== Drosophila melanogaster CCT6 Chaperonin containing TCP1 subunit 6 [Q9VXQ5] ==

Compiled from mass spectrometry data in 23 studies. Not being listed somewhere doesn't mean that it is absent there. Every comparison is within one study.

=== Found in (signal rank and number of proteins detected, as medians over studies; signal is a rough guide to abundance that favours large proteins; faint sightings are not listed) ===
• S2R+ cells	#40 of 4200 (1 study)
• embryo	#46 of 1600 (1 study)
• testis	#110 of 5700 (1 study)
• S2 cells (Drosophila melanogaster with Cricket paralysis virus)	#60 of 1400 (1 study)
• S2 cells	#66 of 1400 (1 study)
• prepupa	#480 of 6900 (1 study)
• flight muscle	#370 of 2200 (1 study)
• larva	#650 of 5100 (2 studies, 610 to 690)
• head	#880 of 5300 (3 studies, 650 to 1000)
• trachea	#370 of 700 (1 study)
• whole body	#920 of 4300 (2 studies, 680 to 1200)
• midgut	#720 of 1400 (3 studies, 430 to 730)

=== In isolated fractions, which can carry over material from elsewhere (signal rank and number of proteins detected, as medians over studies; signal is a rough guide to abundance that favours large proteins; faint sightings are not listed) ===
• S2 cells, lipid droplets	#240 of 4100 (1 study)
• brain, mitochondria	#330 of 2000 (1 study)
• Kc167 cells, nucleus	#820 of 3600 (1 study)
• embryo, nucleus	#1000 of 3600 (1 study)

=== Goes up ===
• P. entomophila infection (16 h) vs uninfected — dissected guts of adult male Drosophila melanogaster — 1.6-fold (n=5)
• P. entomophila infection (16 h) vs uninfected — dissected guts of adult female Drosophila melanogaster — 1.8-fold (n=5)

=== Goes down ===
• lgl mutant vs wild type, at 18 h — heads of adult Drosophila melanogaster — 1.9-fold (n=3)

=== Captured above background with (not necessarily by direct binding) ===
• formaldehyde crosslinked vs non-crosslinked — oligo-dT polyA+ RNA pull-downs from Drosophila S2 cells — 4.8-fold (n=3)
• anti-dCoREST pull-down vs IgG control — anti-dCoREST pull-downs from nuclear extracts of Drosophila melanogaster S2 cells — 6.4-fold (n=4)

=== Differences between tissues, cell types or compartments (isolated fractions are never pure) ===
• jump muscle vs flight muscle — Drosophila melanogaster — 1.3-fold higher (n=2)